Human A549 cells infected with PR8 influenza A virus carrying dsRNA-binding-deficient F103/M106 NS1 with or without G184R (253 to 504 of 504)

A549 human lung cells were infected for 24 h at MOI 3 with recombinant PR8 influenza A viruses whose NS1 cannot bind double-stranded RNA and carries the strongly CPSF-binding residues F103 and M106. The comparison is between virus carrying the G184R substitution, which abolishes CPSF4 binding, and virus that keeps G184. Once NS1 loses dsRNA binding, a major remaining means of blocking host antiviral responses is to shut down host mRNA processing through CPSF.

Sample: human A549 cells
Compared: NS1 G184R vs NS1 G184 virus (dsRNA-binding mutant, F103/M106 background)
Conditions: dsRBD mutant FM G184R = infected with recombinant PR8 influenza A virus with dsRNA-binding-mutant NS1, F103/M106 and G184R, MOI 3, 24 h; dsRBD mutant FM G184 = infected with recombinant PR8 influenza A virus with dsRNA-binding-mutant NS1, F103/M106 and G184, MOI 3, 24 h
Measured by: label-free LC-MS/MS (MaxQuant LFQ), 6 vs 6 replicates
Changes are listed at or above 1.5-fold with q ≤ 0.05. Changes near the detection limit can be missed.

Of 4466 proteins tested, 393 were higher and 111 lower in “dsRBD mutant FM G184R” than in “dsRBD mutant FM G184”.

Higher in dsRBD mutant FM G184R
CCDC9, Coiled-coil domain-containing protein 9	2.3-fold, 6/6 agree, q=7e-06
RNF113A, E3 ubiquitin-protein ligase RNF113A	2.3-fold, 6/6 agree, q=4e-08
MAFK, Transcription factor MafK	2.3-fold, 6/6 agree, q=2e-05
RFK, Riboflavin kinase	2.3-fold, 6/6 agree, q=6e-06
MARCKSL1, MARCKS-related protein	2.3-fold, 6/6 agree, q=5e-09
TM9SF2, Transmembrane 9 superfamily member 2	2.3-fold, 6/6 agree, q=2e-05
CCDC137, Coiled-coil domain-containing protein 137	2.3-fold, 6/6 agree, q=3e-06
CCNB2, G2/mitotic-specific cyclin-B2	2.3-fold, 4/4 agree, q=0.0001
IRGQ, Immunity-related GTPase family Q protein	2.2-fold, 6/6 agree, q=2e-08
URGCP, Up-regulator of cell proliferation	2.2-fold, 5/5 agree, q=0.02
ECD, Protein ecdysoneless homolog	2.2-fold, 6/6 agree, q=0.0003
JUNB, Transcription factor JunB	2.2-fold, 6/6 agree, q=0.0001
CDC42EP4, Cdc42 effector protein 4	2.2-fold, 6/6 agree, q=4e-07
OGFR, Opioid growth factor receptor	2.2-fold, 6/6 agree, q=7e-09
LGALS8, Galectin-8	2.2-fold, 6/6 agree, q=0.01
RTN4RL2, Reticulon-4 receptor-like 2	2.2-fold, 4/4 agree, q=0.02
IMP3, U3 small nucleolar ribonucleoprotein protein IMP3	2.2-fold, 6/6 agree, q=8e-07
VPS37C, Vacuolar protein sorting-associated protein 37C	2.2-fold, 5/5 agree, q=0.0001
SDE2, Splicing regulator SDE2	2.2-fold, 6/6 agree, q=3e-06
SERPINH1, Serpin H1	2.1-fold, 6/6 agree, q=4e-10
SLC30A1, Proton-coupled zinc antiporter SLC30A1	2.1-fold, 6/6 agree, q=3e-05
TPX2, Targeting protein for Xklp2	2.1-fold, 6/6 agree, q=1e-06
SMNDC1, Survival of motor neuron-related-splicing factor 30	2.1-fold, 6/6 agree, q=2e-06
ZMAT2, Zinc finger matrin-type protein 2	2.1-fold, 6/6 agree, q=0.0006
HSPH1, Heat shock protein 105 kDa	2.1-fold, 6/6 agree, q=2e-10
HEXIM1, Protein HEXIM1	2.1-fold, 6/6 agree, q=2e-09
SDC1, Syndecan-1	2.1-fold, 6/6 agree, q=0.002
EIF1AD, Probable RNA-binding protein EIF1AD	2.1-fold, 6/6 agree, q=2e-05
PHAX, Phosphorylated adapter RNA export protein	2.1-fold, 6/6 agree, q=1e-05
FAM3C, Protein FAM3C	2.1-fold, 6/6 agree, q=8e-05
AKAP8L, A-kinase anchor protein 8-like	2.1-fold, 6/6 agree, q=2e-06
CLP1, Polyribonucleotide 5'-hydroxyl-kinase Clp1	2.1-fold, 6/6 agree, q=0.0001
HSPA6, Heat shock 70 kDa protein 6	2-fold, 6/6 agree, q=4e-07
PRPF38B, Pre-mRNA-splicing factor 38B	2-fold, 6/6 agree, q=0.0008
DCP1A, mRNA-decapping enzyme 1A	2-fold, 6/6 agree, q=0.0006
WARS1, Tryptophan--tRNA ligase, cytoplasmic	2-fold, 6/6 agree, q=5e-10
ZNF384/ZNF362, Zinc finger protein 384	2-fold, 5/5 agree, q=0.004
MAP1LC3B2/MAP1LC3B, Microtubule-associated protein 1 light chain 3 beta 2	2-fold, 6/6 agree, q=1e-06
TGOLN2, Trans-Golgi network integral membrane protein 2	2-fold, 6/6 agree, q=2e-06
GRWD1, Glutamate-rich WD repeat-containing protein 1	2-fold, 6/6 agree, q=7e-06
AKAP17A, A-kinase anchor protein 17A	2-fold, 6/6 agree, q=0.0001
TRIM28, Transcription intermediary factor 1-beta	2-fold, 6/6 agree, q=3e-09
ADO, 2-aminoethanethiol dioxygenase	2-fold, 6/6 agree, q=2e-05
TMEM87A, Transmembrane protein 87A	2-fold, 6/6 agree, q=2e-05
FAM83H, Protein FAM83H	2-fold, 6/6 agree, q=1e-05
SOD2, Superoxide dismutase [Mn], mitochondrial	2-fold, 6/6 agree, q=1e-07
PRSS23, Serine protease 23	2-fold, 6/6 agree, q=0.0006
KPNA2, Importin subunit alpha-1	2-fold, 6/6 agree, q=5e-08
PPP1R18, Phostensin	2-fold, 6/6 agree, q=2e-06
B2M, Beta-2-microglobulin	2-fold, 6/6 agree, q=1e-07
FADD, FAS-associated death domain protein	2-fold, 6/6 agree, q=5e-05
PCLAF, PCNA-associated factor	1.9-fold, 6/6 agree, q=7e-06
SDCBP, Syntenin-1	1.9-fold, 6/6 agree, q=7e-06
SQSTM1, Sequestosome-1	1.9-fold, 6/6 agree, q=2e-08
UBTF, Nucleolar transcription factor 1	1.9-fold, 6/6 agree, q=1e-06
ATAD2, ATPase family AAA domain-containing protein 2	1.9-fold, 6/6 agree, q=0.05
GHITM, Growth hormone-inducible transmembrane protein	1.9-fold, 6/6 agree, q=8e-05
GABARAP, Gamma-aminobutyric acid receptor-associated protein	1.9-fold, 6/6 agree, q=0.009
RNF114, E3 ubiquitin-protein ligase RNF114	1.9-fold, 4/4 agree, q=0.001
UBL5, Ubiquitin-like protein 5	1.9-fold, 6/6 agree, q=0.0001
RRP36, Ribosomal RNA processing protein 36 homolog	1.9-fold, 6/6 agree, q=7e-05
VAMP7, Vesicle-associated membrane protein 7	1.9-fold, 6/6 agree, q=0.001
IFIT5, Interferon-induced protein with tetratricopeptide repeats 5	1.9-fold, 6/6 agree, q=2e-06
CD2BP2, CD2 antigen cytoplasmic tail-binding protein 2	1.9-fold, 6/6 agree, q=8e-06
STAT3, Signal transducer and activator of transcription 3	1.9-fold, 6/6 agree, q=2e-06
CDKN2AIP, CDKN2A-interacting protein	1.9-fold, 6/6 agree, q=8e-06
CA2, Carbonic anhydrase 2	1.9-fold, 6/6 agree, q=8e-06
TRAFD1, TRAF-type zinc finger domain-containing protein 1	1.9-fold, 6/6 agree, q=9e-05
YAF2, YY1-associated factor 2	1.9-fold, 5/5 agree, q=0.01
BRD8, Bromodomain-containing protein 8	1.9-fold, 4/4 agree, q=0.03
CTTNBP2NL, CTTNBP2 N-terminal-like protein	1.9-fold, 6/6 agree, q=0.0002
SERPINE1, Plasminogen activator inhibitor 1	1.9-fold, 6/6 agree, q=2e-06
NOSIP, Nitric oxide synthase-interacting protein	1.9-fold, 6/6 agree, q=6e-06
RRAGC/RRAGD, Ras-related GTP-binding protein C	1.9-fold, 6/6 agree, q=0.0001
C2orf49, Ashwin	1.9-fold, 6/6 agree, q=0.0003
PODXL, Podocalyxin	1.9-fold, 6/6 agree, q=0.0006
RTL8C/RTL8B, Retrotransposon Gag-like protein 8C	1.9-fold, 6/6 agree, q=0.0005
RBM22, Pre-mRNA-splicing factor RBM22	1.9-fold, 6/6 agree, q=3e-05
ETV3, ETS translocation variant 3	1.8-fold, 6/6 agree, q=0.03
HSP90AA1, Heat shock protein HSP 90-alpha	1.8-fold, 6/6 agree, q=1e-08
DSP, Desmoplakin	1.8-fold, 6/6 agree, q=0.0001
PARD6B, Partitioning defective 6 homolog beta	1.8-fold, 6/6 agree, q=7e-05
FAM83G, Protein FAM83G	1.8-fold, 6/6 agree, q=0.008
CDC123, Translation initiation factor eIF2 assembly protein	1.8-fold, 6/6 agree, q=0.0001
PHC2, Polyhomeotic-like protein 2	1.8-fold, 6/6 agree, q=0.003
HMGN5, High mobility group nucleosome-binding domain-containing protein 5	1.8-fold, 6/6 agree, q=0.003
TCEAL1, Transcription elongation factor A protein-like 1	1.8-fold, 3/3 agree, q=0.01
HRAS, GTPase HRas	1.8-fold, 5/5 agree, q=0.02
DNTTIP2, Deoxynucleotidyltransferase terminal-interacting protein 2	1.8-fold, 6/6 agree, q=4e-06
LIPA, Lysosomal acid lipase/cholesteryl ester hydrolase	1.8-fold, 6/6 agree, q=0.002
POM121C, Nuclear envelope pore membrane protein POM 121C	1.8-fold, 6/6 agree, q=0.0008
PROSER2, Proline and serine-rich protein 2	1.8-fold, 6/6 agree, q=0.001
BTN2A1, Butyrophilin subfamily 2 member A1	1.8-fold, 2/2 agree, q=0.03
NSMCE3, Non-structural maintenance of chromosomes element 3 homolog	1.8-fold, 6/6 agree, q=9e-06
TXNDC9, Thioredoxin domain-containing protein 9	1.8-fold, 6/6 agree, q=0.0006
PRKD2, Serine/threonine-protein kinase D2	1.8-fold, 6/6 agree, q=0.0004
BICD2, Protein bicaudal D homolog 2	1.8-fold, 6/6 agree, q=3e-05
EPHA2, Ephrin type-A receptor 2	1.8-fold, 6/6 agree, q=9e-08
NACC1, Nucleus accumbens-associated protein 1	1.8-fold, 5/5 agree, q=0.0004
RNASEH1, Ribonuclease H1	1.8-fold, 6/6 agree, q=0.0007
RIPK2, Receptor-interacting serine/threonine-protein kinase 2	1.8-fold, 6/6 agree, q=0.0005
RTF2, Replication termination factor 2	1.8-fold, 6/6 agree, q=0.0004
IRF2BP1, Interferon regulatory factor 2-binding protein 1	1.8-fold, 6/6 agree, q=7e-06
TMED7, Transmembrane emp24 domain-containing protein 7	1.8-fold, 5/6 agree, q=0.004
BCAR1, Breast cancer anti-estrogen resistance protein 1	1.8-fold, 6/6 agree, q=0.0008
SLC2A1, Solute carrier family 2, facilitated glucose transporter member 1	1.8-fold, 6/6 agree, q=2e-05
GALNT4, Polypeptide N-acetylgalactosaminyltransferase 4	1.8-fold, 6/6 agree, q=0.0002
HIGD1A, HIG1 domain family member 1A, mitochondrial	1.8-fold, 6/6 agree, q=0.0003
SLC4A1AP, Kanadaptin	1.8-fold, 6/6 agree, q=4e-06
KAT7, Histone acetyltransferase KAT7	1.8-fold, 6/6 agree, q=0.002
HIGD2A, HIG1 domain family member 2A, mitochondrial	1.8-fold, 6/6 agree, q=0.01
FTH1, Ferritin heavy chain	1.8-fold, 6/6 agree, q=8e-06
MTERF3, Transcription termination factor 3, mitochondrial	1.7-fold, 6/6 agree, q=0.008
CAAP1, Caspase activity and apoptosis inhibitor 1	1.7-fold, 4/4 agree, q=0.01
CHMP1A, Charged multivesicular body protein 1a	1.7-fold, 6/6 agree, q=0.001
ARMCX3, Armadillo repeat-containing X-linked protein 3	1.7-fold, 6/6 agree, q=1e-05
DRAP1, Dr1-associated corepressor	1.7-fold, 6/6 agree, q=0.0005
SRP14, Signal recognition particle 14 kDa protein	1.7-fold, 6/6 agree, q=8e-05
MRPL30, Large ribosomal subunit protein uL30m	1.7-fold, 6/6 agree, q=0.01
CDK6, Cyclin-dependent kinase 6	1.7-fold, 5/5 agree, q=0.002
TBCC, Tubulin-specific chaperone C	1.7-fold, 6/6 agree, q=0.002
MKRN2, E3 ubiquitin-protein ligase makorin-2	1.7-fold, 5/5 agree, q=0.01
GTPBP1, GTP-binding protein 1	1.7-fold, 6/6 agree, q=0.001
PRKAB1, 5'-AMP-activated protein kinase subunit beta-1	1.7-fold, 6/6 agree, q=0.004
MAP3K20, Mitogen-activated protein kinase kinase kinase 20	1.7-fold, 6/6 agree, q=0.002
NOL7, U3 small nucleolar RNA-associated protein NOL7	1.7-fold, 6/6 agree, q=0.0004
CAVIN2, Caveolae-associated protein 2	1.7-fold, 6/6 agree, q=0.0001
GOLIM4, Golgi integral membrane protein 4	1.7-fold, 6/6 agree, q=0.0005
BUD31, Protein BUD31 homolog	1.7-fold, 6/6 agree, q=0.0002
GTF2E2, Transcription initiation factor IIE subunit beta	1.7-fold, 6/6 agree, q=8e-05
TOMM34, Mitochondrial import receptor subunit TOM34	1.7-fold, 6/6 agree, q=6e-05
TOR4A, Torsin-4A	1.7-fold, 6/6 agree, q=0.005
HNRNPH2, Heterogeneous nuclear ribonucleoprotein H2	1.7-fold, 6/6 agree, q=0.0003
PHLDA1, Pleckstrin homology-like domain family A member 1	1.7-fold, 6/6 agree, q=0.003
FDFT1, Squalene synthase	1.7-fold, 5/5 agree, q=0.002
IK, Protein Red	1.7-fold, 6/6 agree, q=2e-06
RSPO3, R-spondin-3	1.7-fold, 6/6 agree, q=0.01
POLDIP3, Polymerase delta-interacting protein 3	1.7-fold, 6/6 agree, q=4e-06
PLD3, 5'-3' exonuclease PLD3	1.7-fold, 6/6 agree, q=0.001
CSNK1D, Casein kinase I isoform delta	1.7-fold, 5/6 agree, q=0.02
RBBP5, Retinoblastoma-binding protein 5	1.7-fold, 6/6 agree, q=0.0001
PGM2L1, Glucose 1,6-bisphosphate synthase	1.7-fold, 6/6 agree, q=7e-07
ITPRIP, Inositol 1,4,5-trisphosphate receptor-interacting protein	1.7-fold, 6/6 agree, q=0.0006
NRBP1, Nuclear receptor-binding protein	1.7-fold, 6/6 agree, q=0.003
RSF1, Remodeling and spacing factor 1	1.7-fold, 6/6 agree, q=0.0001
CPEB2/CPEB3, Cytoplasmic polyadenylation element-binding protein 2	1.7-fold, 5/5 agree, q=0.04
CDK9, Cyclin-dependent kinase 9	1.7-fold, 6/6 agree, q=0.0008
TAP1, Antigen peptide transporter 1	1.7-fold, 6/6 agree, q=0.0001
AAR2, Protein AAR2 homolog	1.7-fold, 6/6 agree, q=0.0004
LSM3, U6 snRNA-associated Sm-like protein LSm3	1.7-fold, 5/6 agree, q=0.02
EP300, Histone acetyltransferase p300	1.7-fold, 6/6 agree, q=0.0002
SPTY2D1, Protein SPT2 homolog	1.7-fold, 6/6 agree, q=0.0002
PEX5, Peroxisomal targeting signal 1 receptor	1.7-fold, 6/6 agree, q=0.002
RFX1, MHC class II regulatory factor RFX1	1.6-fold, 5/5 agree, q=0.01
NOL12, Nucleolar protein 12	1.6-fold, 6/6 agree, q=0.006
POLE3, DNA polymerase epsilon subunit 3	1.6-fold, 6/6 agree, q=0.0004
PELO, Protein pelota homolog	1.6-fold, 6/6 agree, q=4e-06
ANXA8, Annexin A8	1.6-fold, 6/6 agree, q=0.0006
CDK4, Cyclin-dependent kinase 4	1.6-fold, 6/6 agree, q=0.003
ISY1, Pre-mRNA-splicing factor ISY1 homolog	1.6-fold, 6/6 agree, q=0.001
DTX3L, E3 ubiquitin-protein ligase DTX3L	1.6-fold, 6/6 agree, q=0.0008
DDX56, Probable ATP-dependent RNA helicase DDX56	1.6-fold, 6/6 agree, q=2e-05
ARGLU1, Arginine and glutamate-rich protein 1	1.6-fold, 6/6 agree, q=0.0007
RNGTT, mRNA-capping enzyme	1.6-fold, 6/6 agree, q=0.008
MAK16, Protein MAK16 homolog	1.6-fold, 6/6 agree, q=2e-05
GBA1, Lysosomal acid glucosylceramidase	1.6-fold, 6/6 agree, q=0.002
GTF2E1, General transcription factor IIE subunit 1	1.6-fold, 6/6 agree, q=2e-05
POLR2G, DNA-directed RNA polymerase II subunit RPB7	1.6-fold, 5/6 agree, q=0.02
NCOA7, Nuclear receptor coactivator 7	1.6-fold, 6/6 agree, q=0.001
SPDL1, Protein Spindly	1.6-fold, 6/6 agree, q=0.0002
KIAA1143, Uncharacterized protein KIAA1143	1.6-fold, 6/6 agree, q=0.0007
INA, Alpha-internexin	1.6-fold, 6/6 agree, q=0.004
DHPS, Deoxyhypusine synthase	1.6-fold, 5/5 agree, q=0.003
CYBC1, Cytochrome b-245 chaperone 1	1.6-fold, 6/6 agree, q=0.002
ABT1, Activator of basal transcription 1	1.6-fold, 6/6 agree, q=0.009
VPS18, Vacuolar protein sorting-associated protein 18 homolog	1.6-fold, 6/6 agree, q=0.0005
DNAJB4, DnaJ homolog subfamily B member 4	1.6-fold, 6/6 agree, q=8e-05
OTULIN, Ubiquitin thioesterase otulin	1.6-fold, 6/6 agree, q=0.0008
AAMP, Angio-associated migratory cell protein	1.6-fold, 6/6 agree, q=0.001
TPBG, Trophoblast glycoprotein	1.6-fold, 5/5 agree, q=0.03
BCL2L13, Bcl-2-like protein 13	1.6-fold, 6/6 agree, q=0.001
RAB11FIP1, Rab11 family-interacting protein 1	1.6-fold, 6/6 agree, q=0.02
NDUFAF4, NADH dehydrogenase [ubiquinone] 1 alpha subcomplex assembly factor 4	1.6-fold, 6/6 agree, q=0.002
MTA2, Metastasis-associated protein MTA2	1.6-fold, 6/6 agree, q=1e-06
GOLPH3, Golgi phosphoprotein 3	1.6-fold, 5/6 agree, q=0.003
CDK11B, Cyclin-dependent kinase 11B	1.6-fold, 6/6 agree, q=0.0002
RALA, Ras-related protein Ral-A	1.6-fold, 6/6 agree, q=0.0003
F11R, Junctional adhesion molecule A	1.6-fold, 5/6 agree, q=0.02
KIF2C, Kinesin-like protein KIF2C	1.6-fold, 6/6 agree, q=0.0006
DDX3X, ATP-dependent RNA helicase DDX3X	1.6-fold, 6/6 agree, q=4e-09
RPIA, Ribose-5-phosphate isomerase	1.6-fold, 5/6 agree, q=0.01
B4GALT1, Beta-1,4-galactosyltransferase 1	1.6-fold, 6/6 agree, q=0.0008
GOLGA2, Golgin subfamily A member 2	1.6-fold, 6/6 agree, q=0.0001
ACBD3, Golgi resident protein GCP60	1.6-fold, 6/6 agree, q=0.0002
PSMB8, Proteasome subunit beta type-8	1.6-fold, 6/6 agree, q=0.02
OAS3, 2'-5'-oligoadenylate synthase 3	1.6-fold, 6/6 agree, q=3e-06
CRTAP, Cartilage-associated protein	1.6-fold, 6/6 agree, q=0.002
CCNH, Cyclin-H	1.6-fold, 6/6 agree, q=0.02
GTF2F1, General transcription factor IIF subunit 1	1.6-fold, 6/6 agree, q=5e-05
RRP15, RRP15-like protein	1.6-fold, 6/6 agree, q=0.0007
BAIAP2, BAR/IMD domain-containing adapter protein 2	1.6-fold, 6/6 agree, q=0.004
SRSF6, Serine/arginine-rich splicing factor 6	1.6-fold, 6/6 agree, q=0.0009
OARD1, ADP-ribose glycohydrolase OARD1	1.6-fold, 3/3 agree, q=0.008
MAGED2, Melanoma-associated antigen D2	1.6-fold, 6/6 agree, q=4e-05
TP53RK, EKC/KEOPS complex subunit TP53RK	1.6-fold, 6/6 agree, q=0.0008
TYMS, Thymidylate synthase	1.6-fold, 6/6 agree, q=0.001
GNG5, Guanine nucleotide-binding protein G(I)/G(S)/G(O) subunit gamma-5	1.6-fold, 4/4 agree, q=0.02
PAK4, Serine/threonine-protein kinase PAK 4	1.6-fold, 6/6 agree, q=4e-06
KIF13A, Kinesin-like protein KIF13A	1.6-fold, 3/3 agree, q=0.02
SAP30BP, SAP30-binding protein	1.5-fold, 6/6 agree, q=0.001
EHD4, EH domain-containing protein 4	1.5-fold, 6/6 agree, q=7e-05
SMAD4, Mothers against decapentaplegic homolog 4	1.5-fold, 6/6 agree, q=0.003
AASDHPPT, L-aminoadipate-semialdehyde dehydrogenase-phosphopantetheinyl transferase	1.5-fold, 6/6 agree, q=2e-06
ZPR1, Zinc finger protein ZPR1	1.5-fold, 6/6 agree, q=0.0003
FCF1, rRNA-processing protein FCF1 homolog	1.5-fold, 6/6 agree, q=0.0006
GAR1, H/ACA ribonucleoprotein complex subunit 1	1.5-fold, 6/6 agree, q=0.003
UBE2D3, Ubiquitin-conjugating enzyme E2 D3	1.5-fold, 6/6 agree, q=5e-05
GLRX, Glutaredoxin-1	1.5-fold, 6/6 agree, q=0.0007
TFAM, Transcription factor A, mitochondrial	1.5-fold, 6/6 agree, q=4e-06
SLC2A3/SLC2A14, Solute carrier family 2, facilitated glucose transporter member 3	1.5-fold, 6/6 agree, q=0.01
TXLNA, Alpha-taxilin	1.5-fold, 6/6 agree, q=0.0002
RBM25, RNA-binding protein 25	1.5-fold, 6/6 agree, q=7e-06
PDCL3, Phosducin-like protein 3	1.5-fold, 6/6 agree, q=0.0003
HS2ST1, Heparan sulfate 2-O-sulfotransferase 1	1.5-fold, 6/6 agree, q=0.0006
PRCC, Proline-rich protein PRCC	1.5-fold, 6/6 agree, q=0.003
GRB2, Growth factor receptor-bound protein 2	1.5-fold, 6/6 agree, q=0.0001
SLC35B2, Adenosine 3'-phospho 5'-phosphosulfate transporter 1	1.5-fold, 6/6 agree, q=0.002
PNP, Purine nucleoside phosphorylase	1.5-fold, 6/6 agree, q=3e-06
ATG5, Autophagy protein 5	1.5-fold, 6/6 agree, q=0.008
STOM, Stomatin	1.5-fold, 6/6 agree, q=3e-05
COX6B1, Cytochrome c oxidase subunit 6B1	1.5-fold, 5/6 agree, q=0.002
PPAN, Suppressor of SWI4 1 homolog	1.5-fold, 6/6 agree, q=0.0006
RPUSD2, Pseudouridylate synthase RPUSD2	1.5-fold, 4/4 agree, q=0.02
CWC15, Spliceosome-associated protein CWC15 homolog	1.5-fold, 5/6 agree, q=0.01
ARF6, ADP-ribosylation factor 6	1.5-fold, 6/6 agree, q=0.0009
CGAS, Cyclic GMP-AMP synthase	1.5-fold, 5/5 agree, q=0.006
CREB1, Cyclic AMP-responsive element-binding protein 1	1.5-fold, 6/6 agree, q=0.003
RAB8B, Ras-related protein Rab-8B	1.5-fold, 6/6 agree, q=0.01
DBR1, Lariat debranching enzyme	1.5-fold, 6/6 agree, q=0.002

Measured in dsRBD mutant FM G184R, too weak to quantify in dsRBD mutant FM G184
RILPL1, RILP-like protein 1	5/6 replicates
SMOX, Spermine oxidase	6/6 replicates
TRAPPC2B/TRAPPC2, Trafficking protein particle complex subunit 2B	5/6 replicates
CCNA2, Cyclin-A2	6/6 replicates

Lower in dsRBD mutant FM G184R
DENND4C, DENN domain-containing protein 4C	1.5-fold, 6/6 agree, q=0.002
ZC3H7A, Zinc finger CCCH domain-containing protein 7A	1.5-fold, 5/5 agree, q=0.009
RPL21, Large ribosomal subunit protein eL21	1.5-fold, 6/6 agree, q=7e-07
BRCC3, Lys-63-specific deubiquitinase BRCC36	1.5-fold, 6/6 agree, q=0.002
MRPL23, Large ribosomal subunit protein uL23m	1.5-fold, 6/6 agree, q=0.004
WAC, WW domain-containing adapter protein with coiled-coil	1.5-fold, 6/6 agree, q=0.01
CTSL, Procathepsin L	1.5-fold, 6/6 agree, q=0.002
PCBD2, Pterin-4-alpha-carbinolamine dehydratase 2	1.5-fold, 3/3 agree, q=0.008
CCS, Copper chaperone for superoxide dismutase	1.5-fold, 6/6 agree, q=0.01